Title: glucose-6-phosphate 1-epimerase (MJB24.14) in Arabidopsis thaliana

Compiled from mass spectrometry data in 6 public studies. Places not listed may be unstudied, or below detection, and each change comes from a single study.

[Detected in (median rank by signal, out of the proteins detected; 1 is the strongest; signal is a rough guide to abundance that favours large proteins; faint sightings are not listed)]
  mature pollen; no. 1600 of 3700 (1 study)
  seed; no. 2700 of 7800 (1 study)
  whole plant; no. 6300 of 10000 (1 study)

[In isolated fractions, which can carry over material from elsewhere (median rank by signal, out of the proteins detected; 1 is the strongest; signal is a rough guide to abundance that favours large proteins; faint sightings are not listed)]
  cell suspension culture, soluble fraction; no. 560 of 6000 (1 study)

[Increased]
  iron deficiency vs control [rosette leaves of hydroponically grown Arabidopsis thaliana Col-0 plants]: 1.5x (n=4)
  simultaneous copper and iron deficiency vs control [rosette leaves of hydroponically grown Arabidopsis thaliana Col-0 plants]: 1.8x (n=4)

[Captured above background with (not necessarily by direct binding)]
  CASP1-TurboID vs plasma membrane TurboID (SYP122) [streptavidin pull-downs from roots of Arabidopsis thaliana seedlings fed biotin]: quantified only in CASP1-TurboID (n=3)